== PF3D7_1135900 – 3-oxo-5-alpha-steroid 4-dehydrogenase, putative in Plasmodium falciparum ==

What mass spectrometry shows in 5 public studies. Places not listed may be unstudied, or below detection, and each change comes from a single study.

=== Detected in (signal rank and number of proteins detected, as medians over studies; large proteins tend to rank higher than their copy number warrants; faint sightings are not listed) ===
• cultured cells (Plasmodium falciparum with Homo sapiens) [rank 220 of 2500 (1 study)]
• gametocytes [rank 550 of 4300 (1 study)]
• asexual blood stage (Plasmodium falciparum with Homo sapiens) [rank 1300 of 5900 (1 study)]
• cultured cells [rank 1200 of 3800 (2 studies, 1100 to 1300)]
• stage V gametocytes [rank 960 of 2300 (1 study)]